# ER membrane protein complex subunit 6 (EMC6) in Homo sapiens [Q9BV81]

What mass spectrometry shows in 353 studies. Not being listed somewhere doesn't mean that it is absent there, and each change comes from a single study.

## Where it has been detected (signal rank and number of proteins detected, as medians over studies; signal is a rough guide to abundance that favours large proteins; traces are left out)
• intermediate monocytes [#460 of 4100 (1 study)]
• Flp-In T-REx 293 cells [#670 of 8300 (1 study)]
• cardiac organoids [#460 of 3700 (1 study)]
• NCI-H1975 cells [#1100 of 7900 (1 study)]
• PSN1 cells [#1200 of 8900 (1 study)]
• temporal artery [#860 of 4200 (1 study)]
• NCI-H23 cells [#1200 of 6100 (2 studies, 1200 to 1300)]
• iPSC-derived dopaminergic neurons [#1500 of 8800 (1 study)]
• pluripotent stem cells [#1200 of 5600 (1 study)]
• KM12C cells [#1400 of 6800 (1 study)]
• EA.hy926 cells [#1500 of 7900 (2 studies, 1200 to 1800)]
• KM12SM cells [#1400 of 6700 (1 study)]
• skin fibroblasts [#1300 of 5700 (3 studies, 1200 to 2900)]
• occipital artery [#1100 of 4200 (1 study)]
• A431 cells [#1600 of 7900 (3 studies, 1500 to 2700)]
• LS174T cells [#1400 of 6000 (1 study)]
• fibroblasts [#1300 of 4700 (3 studies, 990 to 2600)]
• colorectal adenoma [#1500 of 6300 (2 studies, 1300 to 1700)]
• PEO1 cells [#1500 of 6300 (1 study)]
• gingival fibroblasts (Homo sapiens with Human alphaherpesvirus 1) [#1400 of 5200 (1 study)]
• BLM cells [#1700 of 7700 (1 study)]
• HK-2 cells [#1400 of 4600 (2 studies, 1200 to 1600)]
• brain organoids (Homo sapiens with Oropouche virus) [#1500 of 5200 (1 study)]
• SW620 cells [#1700 of 6700 (2 studies, 1100 to 2300)]
• QBI-293 cells [#1800 of 7000 (1 study)]
• MUTZ-3 cells [#1400 of 4200 (1 study)]
• microglia [#2000 of 7200 (1 study)]
• jejunal enteroids [#1900 of 6700 (1 study)]
• RMG-1 cells [#1200 of 2500 (1 study)]
• SK-MEL-147 cells [#2200 of 8000 (1 study)]
• dermal fibroblasts [#1900 of 5800 (5 studies, 1200 to 2900)]
• macrophages [#1500 of 3600 (2 studies, 850 to 2200)]
• HD-MB03 cells [#1700 of 4300 (2 studies, 780 to 2600)]
• Jurkat cells [#2200 of 7500 (6 studies, 1600 to 4400)]
• skin [#1700 of 4400 (2 studies, 1500 to 2000)]
• iPSC-derived astrocytes [#2200 of 6900 (3 studies, 590 to 3900)]
• CD4+ T cells [#2300 of 7700 (2 studies, 1100 to 3400)]
• HEK293 Flp-In cells [#2400 of 8400 (1 study)]
• MIA PaCa-2 cells [#2200 of 6800 (3 studies, 1300 to 2200)]
• H460 cells [#2200 of 6500 (1 study)]
• SW480 cells [#2200 of 6900 (5 studies, 1300 to 3700)]
• soleus muscle [#2100 of 5800 (1 study)]
• MCF-7 cells [#2400 of 7400 (11 studies, middle half 2200 to 3500)]
• BE(2)-C cells [#2400 of 7400 (1 study)]
• AGS cells [#2000 of 5300 (3 studies, 1900 to 2700)]
• SK-N-BE(2) cells [#2400 of 7600 (1 study)]
• liver metastasis [#2400 of 7000 (1 study)]
• liver endothelial cells [#2600 of 8400 (1 study)]
• Merkel cell carcinoma xenograft tumor (Homo sapiens with Mus musculus) [#2900 of 11000 (1 study)]
• rectal cancer [#1800 of 4000 (1 study)]
• kidney endothelial cells [#2600 of 8500 (1 study)]
• glioblastoma [#2600 of 8300 (2 studies, 2200 to 3000)]
• cholangiocytes [#2500 of 7500 (1 study)]
• blood outgrowth endothelial cells [#2600 of 8300 (1 study)]
• cardiac endothelial cells [#2700 of 8400 (1 study)]
• aortic endothelial cells [#2800 of 8600 (1 study)]
• patient-derived tumoroids [#2400 of 6600 (1 study)]
• MCF10A cells [#2600 of 7200 (5 studies, 1900 to 5100)]
• HEK293 cells [#2600 of 7100 (22 studies, middle half 2200 to 3700)]
• differentiated neural progenitor cells [#2300 of 5900 (1 study)]
• brain endothelial cells [#2800 of 8500 (1 study)]
• HEK293A cells [#2000 of 4400 (1 study)]
• monocyte-derived macrophages [#2300 of 5800 (3 studies, 2100 to 2500)]
• induced hepatocytes [#2400 of 5900 (1 study)]
• lung endothelial cells [#2900 of 8500 (1 study)]
• leukemic stem/progenitor cells [#2800 of 7800 (1 study)]
• neural stem cells [#2900 of 8400 (2 studies, 2600 to 3200)]
• HEK293T cells [#2700 of 7100 (12 studies, middle half 1700 to 3500)]
• mobilized peripheral blood CD34+ cells [#3000 of 8300 (1 study)]
• Huh7 cells [#2900 of 7800 (6 studies, 1900 to 6000)]
• HEL cells [#2400 of 5500 (1 study)]
• induced neurons [#3100 of 8700 (2 studies, 2400 to 3800)]
• H441 cells [#2900 of 7700 (2 studies, 2100 to 3700)]
• melanoma [#2300 of 4800 (1 study)]
• CD8+ CAR-T cells [#2700 of 6400 (1 study)]
• keratinocytes [#2000 of 3700 (2 studies, 1900 to 2200)]
• iPSC-derived cardioids [#2300 of 4600 (1 study)]
• 3D bone model [#2000 of 3300 (1 study)]
• intestinal organoid monolayers (Homo sapiens with microbial community) [#2700 of 6300 (1 study)]
• SK-MEL-2 cells [#2800 of 6600 (1 study)]
• SW1463 cells [#3200 of 8600 (1 study)]
• induced pluripotent stem cells [#3000 of 7800 (8 studies, middle half 2600 to 4100)]
• OE33 cells [#2500 of 5500 (1 study)]
• lung adenocarcinoma cells [#2900 of 7100 (2 studies, 2500 to 3200)]
• MV4-11 cells [#2900 of 7000 (4 studies, 2400 to 4500)]
• 143B cells [#2300 of 4500 (1 study)]
• A549 cells [#2900 of 7300 (11 studies, middle half 2300 to 4000)]
• MEG-01 cells [#2900 of 7300 (2 studies, 2300 to 3600)]
• endothelial colony forming cells [#3200 of 8300 (1 study)]
• DLD-1 cells [#3100 of 7800 (4 studies, 2200 to 4600)]
• SNU-387 cells [#2800 of 6300 (2 studies, 2200 to 3300)]
• liver [#2500 of 5300 (5 studies, 1600 to 3700)]
• HepG2 cells [#3100 of 7900 (10 studies, middle half 1800 to 3700)]
• MFM223 and MDA-MB-231 cells [#2900 of 6900 (1 study)]
• OV231 cells [#3000 of 7200 (1 study)]
• heart [#2400 of 4300 (2 studies, 2300 to 2400)]
• A375 cells [#3100 of 7400 (4 studies, 490 to 3700)]
• iPSC-derived macrophages [#2600 of 5300 (3 studies, 1200 to 3000)]
• lung tumor [#3000 of 6800 (2 studies, 2500 to 3500)]
• Panc-1 cells [#3000 of 6800 (4 studies, 2300 to 4300)]
• SCC-25 cells [#2100 of 3300 (1 study)]
• THP-1 macrophages [#2800 of 5600 (2 studies, 2200 to 3300)]
• OVCAR-3 cells [#3200 of 7300 (1 study)]
• pancreatic islets [#2500 of 4700 (1 study)]
• skin organoid epidermis [#3100 of 7100 (1 study)]
• jejunal enterocytes [#3000 of 6200 (1 study)]
• BT-549 cells [#2200 of 3400 (1 study)]
• EBC-1 cells [#3200 of 7100 (1 study)]
• NCI-H2030 cells [#3000 of 6200 (1 study)]
• iPSC-derived neurons [#3300 of 7500 (4 studies, 2200 to 5300)]
• HSC-6 cells [#2200 of 3200 (1 study)]
• iPSC-derived cardiomyocytes [#3100 of 6500 (3 studies, 1200 to 4200)]
• PC-3 cells [#3300 of 7200 (4 studies, 2600 to 5300)]
• interventricular septum [#2900 of 5400 (1 study)]
• MDA-MB-231 cells [#2800 of 5200 (10 studies, middle half 2100 to 3900)]
• pancreas [#3100 of 6300 (2 studies, 2700 to 3500)]
• kidney tubules [#2800 of 5000 (1 study)]
• OCI-AML3 cells [#2600 of 4300 (1 study)]
• cultured cancer cells [#3700 of 8300 (1 study)]
• jejunal mucosa [#3200 of 6400 (1 study)]
• sperm [#2800 of 5000 (3 studies, 1800 to 3100)]
• LNCaP cells [#3300 of 6600 (3 studies, 3100 to 4500)]
• DU145 cells [#3200 of 6200 (2 studies, 2800 to 3600)]
• HCT116 cells [#3400 of 6700 (11 studies, middle half 2700 to 3800)]
• placenta barrier model [#3400 of 7000 (1 study)]
• HT-29 cells [#3700 of 8000 (4 studies, 1800 to 4200)]
• brain microvascular endothelial cells [#3000 of 5300 (3 studies, 2800 to 3800)]
• trophectoderm-like cells [#3900 of 8600 (1 study)]
• LGG275 astrocytoma cells [#3000 of 5300 (1 study)]
• LPS141 cells [#3400 of 6600 (1 study)]
• 22Rv1 cells [#3200 of 6000 (5 studies, 1600 to 4300)]
• H1299 cells [#3700 of 7500 (2 studies, 2400 to 4900)]
• hepatic stellate cells [#3400 of 6400 (1 study)]
• bladder cancer cell lines [#3000 of 4900 (1 study)]
• HUVEC-CS cells [#3300 of 5900 (1 study)]
• HSMM-C3 cells [#2700 of 4100 (1 study)]
• A549 cells (Homo sapiens with Influenza A virus) [#4000 of 8600 (1 study)]
• RD cells [#3800 of 7700 (2 studies, 3500 to 4000)]
• HAP1 cells [#3700 of 7200 (8 studies, middle half 1600 to 4100)]
• K562 cells [#3400 of 6200 (9 studies, middle half 2700 to 3600)]
• hippocampus [#3200 of 5300 (1 study)]
• Hs 578T cells [#3300 of 5800 (1 study)]
• LS1034 cells [#3900 of 7900 (1 study)]
• SUM159PT cells [#3600 of 6400 (3 studies, 2300 to 4600)]
• AML cells [#3600 of 6300 (2 studies, 3500 to 3600)]
• THP-1 cells [#3700 of 6600 (2 studies, 2900 to 4400)]
• U2OS cells [#4100 of 8100 (4 studies, 2900 to 5900)]
• RH36 cells [#2900 of 4300 (1 study)]
• hESC-derived organoids [#3800 of 7200 (1 study)]
• gastric cancer cell lines [#3900 of 7500 (1 study)]
• ovarian tumor [#4400 of 8900 (1 study)]
• OV81.2 cells [#4000 of 7200 (1 study)]
• HUVEC [#4500 of 8900 (2 studies, 2900 to 6000)]
• HT-1080 cells [#4300 of 8200 (3 studies, 1900 to 5200)]
• glioma stem cells [#4000 of 7000 (1 study)]
• prostate cancer organoids [#4100 of 7100 (1 study)]
• DAOY cells [#4100 of 7000 (1 study)]
• A673 cells [#3900 of 6300 (1 study)]
• U937 cells [#3800 of 5800 (2 studies, 2700 to 4800)]
• colon organoids [#4300 of 7500 (1 study)]
• lung [#4000 of 6700 (2 studies, 3300 to 4800)]
• MDA-MB-468 cells [#4600 of 8800 (2 studies, 4200 to 5100)]
• proximal tubular epithelial cells [#4000 of 6400 (1 study)]
• colorectal tumor [#5000 of 10000 (1 study)]
• BJ-5ta cells [#4000 of 6400 (1 study)]
• SH-SY5Y cells [#4300 of 7500 (7 studies, 2400 to 6200)]
• thoracic aorta [#4200 of 6800 (1 study)]
• OECM-1 cells [#4200 of 6700 (1 study)]
• mesenchymal stem cells [#4300 of 6800 (1 study)]
• U-87 MG cells [#4600 of 7900 (2 studies, 4200 to 5000)]
• HFF-1 cells [#4200 of 6500 (2 studies, 2700 to 5700)]
• LNCaP AI cells [#4400 of 6700 (1 study)]
• RCC4 cells [#4300 of 6300 (1 study)]
• colon goblet cells [#4400 of 6800 (1 study)]
• Flp-In 293 cells [#4700 of 7700 (1 study)]
• medulloblastoma [#4900 of 8200 (1 study)]
• lymphoma cell lines [#5300 of 9100 (1 study)]
• Ishikawa cells [#4600 of 6800 (1 study)]
• medulloblastoma tumor [#5000 of 8300 (1 study)]
• enteroids [#4400 of 6300 (1 study)]
• NCI-H660 cells [#5400 of 9500 (1 study)]
• SNU-C5 cells (Homo sapiens with Escherichia coli) [#5400 of 9100 (1 study)]
• transplanted colon organoids [#4700 of 6700 (1 study)]
• SNU-C5 cells [#5100 of 8000 (1 study)]
• lentoid bodies [#5500 of 8700 (1 study)]
• iPSC-derived neural cells [#5400 of 8300 (1 study)]
• NCI-H929 cells [#5700 of 8500 (1 study)]
• kidney tubular epithelial cells [#5900 of 9200 (1 study)]
• LS180 cells [#6500 of 11000 (1 study)]
• SK-MEL-28 cells [#6600 of 11000 (1 study)]
• 1321N1 cells [#7300 of 11000 (1 study)]

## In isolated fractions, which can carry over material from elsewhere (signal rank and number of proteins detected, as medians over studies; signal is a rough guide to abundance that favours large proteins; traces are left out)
• HEK293T cells, REEP5-positive ER membrane vesicles [#340 of 3700 (1 study)]
• MDA-MB-231 cells, membranes [#530 of 4300 (1 study)]
• K562 cells, mitochondria insoluble fraction [#440 of 2700 (1 study)]
• induced pluripotent stem cells, mitochondria-enriched membranes [#640 of 3300 (1 study)]
• Kelly cells, plasma membrane [#700 of 3400 (1 study)]
• A549 cells, early endosomes (Homo sapiens with Influenza A virus) [#1100 of 7400 (1 study)]
• HEK293T cells, mitochondria [#720 of 2900 (1 study)]
• NB-EBC1 cells, plasma membrane [#960 of 5000 (1 study)]
• ARPE-19 cells, late endosomes [#710 of 2400 (1 study)]
• MDA-MB-231 cells, nucleus [#1000 of 4600 (1 study)]
• A549 cells, late endosomes (Homo sapiens with Influenza A virus) [#1300 of 7200 (1 study)]
• SK-N-AS cells, plasma membrane [#1200 of 4400 (1 study)]

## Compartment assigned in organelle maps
• endoplasmic reticulum [MRC-5 cells, fibroblasts, HFFF2 cells, HEK293 cells]

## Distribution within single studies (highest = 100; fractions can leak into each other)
• biliary tract cancer cell lines 100, upper aerodigestive tract cancer cell lines 55, ovary cancer cell lines 49, pleura cancer cell lines 45, down to haematopoietic and lymphoid cancer cell lines 26
• HEK293T cells 100, CAL-33 cells 84, Jurkat cells 61, SK-N-AS cells 25
• HLE cells 100, SNU-387 cells 74, HLF cells 69, HuH-1 cells 61, down to HepG2 cells 22
• NCI-H1975 cells 100, MCF7 cells 94, K562 cells 74, NCI-H2030 cells 72, down to SK-MEL-147 cells 37
• PH5CM-LTb1 cells 100, PH5CH-LTm cells 84, HLE cells 77, SNU-387 cells 56, down to HepG2 cells 17
• fractions of HEK293T cells: REEP5-positive ER membrane vesicles 100, microsomes 10, whole 6
• fractions of MDA-MB-231 cells: motile vesicles 100, large extracellular vesicles 57, blebbisomes 33, small extracellular vesicles 1

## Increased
• osteogenic induction for 14 days vs growth medium (day 0), mock control cells, in human ASC/TERT1 adipose-derived mesenchymal stem cells carrying an empty vector: 2.3-fold (n=3)
• BT-549 triple-negative breast cancer cells vs non-tumorigenic MCF-10A cells, in human BT-549 breast cancer cells vs human MCF-10A breast epithelial cells: 1.5-fold (n=9)
• Torin plus ATR inhibitor vs Torin alone, in cultured human cells (FamC set): 1.5-fold (n=4)
• rosiglitazone vs solvent control, in adipocytes differentiated in culture from stromal vascular fraction cells of human subcutaneous adipose tissue: 1.8-fold (n=7)
• orthochromatic stage vs polychromatophilic stage, in FACS-sorted erythroid cells from in vitro differentiation of human CD34+ hematopoietic stem and progenitor cells: 1.5-fold (n=4)
• 5 µM FRB44 vs untreated, in patient-derived GNS166 glioma stem cells cultured as adherent neural stem cell cultures: 2.1-fold (n=4)
• 5 µM FRB56 vs untreated, in patient-derived GNS166 glioma stem cells cultured as adherent neural stem cell cultures: 2-fold (n=4)
• MG132 vs DMSO in cysteine-free medium, in human HEK293T cells: 2.3-fold (n=4)
• narciclasine (24 h) vs DMSO, in human HMC3 microglial cells: 1.6-fold (n=3)
• Torin2 (24 h) vs DMSO, in human HMC3 microglial cells: 1.6-fold (n=3)
• RSL3 vs vehicle (DMSO), in human HT-1080 fibrosarcoma cells: 1.4-fold (n=3)
• 25 µM mitragynine (24 h) vs DMSO vehicle, in human HT-29 colorectal adenocarcinoma cells: 1.6-fold (n=5)
• 50 µM mitragynine (24 h) vs DMSO vehicle, in human HT-29 colorectal adenocarcinoma cells: 2.2-fold (n=5)
• serum starvation (0.01% FBS, 1 day) vs complete medium, in proliferative early-passage human IMR90 lung fibroblasts: 1.5-fold (n=3)
• day 7 of neuronal induction vs undifferentiated iPSCs, in human iPSC-derived cells carrying doxycycline-inducible NGN2, cultured feeder-free: 1.6-fold (n=3)
• day 14 of neuronal induction vs undifferentiated iPSCs, in human iPSC-derived cells carrying doxycycline-inducible NGN2, cultured feeder-free: 1.8-fold (n=3)
• day 7 of neuronal differentiation vs undifferentiated iPSCs, in human KOLF2.1J iPSCs differentiated into neurons in culture: 1.5-fold (n=5)
• day 14 of neuronal differentiation vs undifferentiated iPSCs, in human KOLF2.1J iPSCs differentiated into neurons in culture: 1.7-fold (n=5)
• day 21 of neuronal differentiation vs undifferentiated iPSCs, in human KOLF2.1J iPSCs differentiated into neurons in culture: 1.7-fold (n=5)
• day 28 of neuronal differentiation vs undifferentiated iPSCs, in human KOLF2.1J iPSCs differentiated into neurons in culture: 1.8-fold (n=5)
• day 7 of differentiation vs day 0 iPSCs, in human Ff-I01 iPSCs differentiated into hepatocyte-like cells in 2D culture: 2.2-fold (n=3)
• day 9 of differentiation vs day 0 iPSCs, in human Ff-I01 iPSCs differentiated into hepatocyte-like cells in 2D culture: 1.8-fold (n=3)
• day 11 of differentiation vs day 0 iPSCs, in human Ff-I01 iPSCs differentiated into hepatocyte-like cells in 2D culture: 1.6-fold (n=3)
• day 13 of differentiation vs day 0 iPSCs, in human Ff-I01 iPSCs differentiated into hepatocyte-like cells in 2D culture: 1.6-fold (n=3); this study has 2 more such comparisons
• long-term estrogen-deprived (LTED) cells in their own estrogen-free medium vs parental cells in normal medium, in human MCF7 breast cancer cells: 1.7-fold (n=3)
• long-term estrogen deprivation vs parental regular medium, in human MCF7 breast cancer cells: 1.7-fold (n=3)
• PRLX-93936 (500 nM, 10 h) vs DMSO, in human PANC-1 pancreatic cancer cells: 1.6-fold (n=3)
• JWJ-01-306 (5 days) vs DMSO, in human pancreatic ductal adenocarcinoma cells: 1.7-fold (n=3)
• sotorasib plus JWJ-01-306 vs sotorasib alone (5 days), in human pancreatic ductal adenocarcinoma cells: 1.6-fold (n=3)
• rosiglitazone vs DMSO (8 days), in in vitro differentiated human SGBS adipocytes: 1.5-fold (n=3)
• 10 µM TBBPA vs DMSO (8 days), in in vitro differentiated human SGBS adipocytes: 1.6-fold (n=4)
• VZV infection (30 h) vs uninfected, in human SK-N-BE2 neuroblastoma cells: quantified only in VZV 30 h (n=4)
• PMA-differentiated M0 macrophages vs undifferentiated THP-1 monocytes, in PMA-differentiated human THP-1 macrophages vs human THP-1 cells: 2.2-fold (n=3)
• DON plus prostratin vs untreated, in human U1 promonocytic cells latently infected with HIV-1: 1.4-fold (n=3)
• DON vs untreated, in human U937 promonocytic cells: 1.4-fold (n=3)
• DON plus prostratin vs untreated, in human U937 promonocytic cells: 1.4-fold (n=3)
• reconditioning with whole blood vs decellularized, in tissue-engineered human veins: 2.5-fold (n=15)

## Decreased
• 22Rv1 prostate cancer cells vs benign RWPE-1 cells, both in MEM, in human 22Rv1 prostate cancer cells vs human RWPE-1 benign prostate epithelial cells: 1.8-fold (n=3)
• ITM2B knockdown vs control, in migrasomes purified from human 786-O renal carcinoma cells: 1.8-fold (n=3)
• DZNep vs vehicle, SARS-CoV-2 infected, in human A549-ACE2 cells: quantified only in SARS-CoV-2 vehicle (n=4)
• nsp15 K290A EndoU mutant vs wild-type SARS-CoV-2 (72 h), in human stem cell-derived lung alveolar type II epithelial cells: 2.1-fold (n=3)
• polychromatophilic stage vs late basophilic stage, in FACS-sorted erythroid cells from in vitro differentiation of human CD34+ hematopoietic stem and progenitor cells: 4.5-fold (n=4)
• COX6B1 knockout vs wild type, in human HEK293 cells: 1.6-fold (n=3)
• iPSC 201B7 vs parental dermal fibroblasts, in human induced pluripotent stem cells 201B7 vs human dermal fibroblasts HDF1388 in culture: 1.9-fold (n=3)
• PUM2 siRNA vs non-targeting siRNA, in human KGN granulosa tumor cells: 1.6-fold (n=3)
• MDA-MB-231 triple-negative breast cancer cells vs non-tumorigenic MCF-10A cells, in human MDA-MB-231 breast cancer cells vs human MCF-10A breast epithelial cells: 2.1-fold (n=9)
• BCL2 inhibitor (72 h) vs DMSO, in human high-grade serous ovarian cancer cells: 2.5-fold (n=3)
• temozolomide for 6 days vs untreated, in human U251 glioblastoma cells under continuous temozolomide treatment: 5.3-fold (n=5)
• temozolomide for 10 days vs untreated, in human U251 glioblastoma cells under continuous temozolomide treatment: 2.5-fold (n=5)

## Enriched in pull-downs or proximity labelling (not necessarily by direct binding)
• TXNDC15-GFP pull-down vs control IP, in GFP pull-downs from human cultured epithelial cells: 43-fold (n=2)
• GFP-FIP200 pull-down vs GFP alone, EBSS starvation for 2 h, in GFP-Trap pull-downs from doxycycline-induced human Flp-In T-REx 293 cells: 3.7-fold (n=3)
• SH-SZT2 pull-down (starved) vs SH-GFP pull-down, in anti-Strep pull-downs from human HEK293 Flp-In T-REx cells inducibly expressing SH-tagged bait: quantified only in SZT2 starved (n=6)
• EMC1-myc (Bpa variants) pull-down vs empty vector control, in anti-myc pull-downs from human HEK293T cells: 12-fold (n=4)
• TurboID-TMEM120A vs TurboID-NES, in streptavidin pull-downs from ER membrane fractions of human HEK293T cells treated with oleic acid: 8.8-fold (n=3)
• PP-2 probe (5 µM) vs null probe (20 µM), in biotin-azide Neutravidin pull-downs of photo-crosslinked probe-labelled proteins from human SJSA-1 cells: quantified only in PP-2 probe (n=4)
• OB-b3 probe vs parent compound OB-b alone, in streptavidin-type (NeutrAvidin) enrichment of probe-labelled proteins from human SJSA-1 cells: quantified only in probe (n=4)

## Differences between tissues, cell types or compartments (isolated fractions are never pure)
• density fraction 7 (mitochondria-enriched EVs) vs fraction 4 (endo-lysosomal-enriched EVs), in extracellular vesicles isolated by density gradient from postmortem brain tissue of individuals with Alzheimer's disease: 2.9-fold higher (n=8)
• plasma membrane vs crude membrane in hCMEC/D3 cells, in Homo sapiens hCMEC/D3 cells: 2-fold lower (n=3)
• nuclear fraction vs cytoplasmic fraction, in Homo sapiens HEK293F cells: 1.7-fold higher (n=4)
• microsomes vs cell lysate, in human HEK293T cells expressing cleavable epitope-tagged REEP5: 1.5-fold higher (n=3)
• HT-29 cells vs iPSCs, in Homo sapiens: 1.8-fold higher (n=3)
• MoVes vs small EVs, in extracellular vesicles from human MDA-MB-231 breast cancer cells: 110-fold higher (n=3)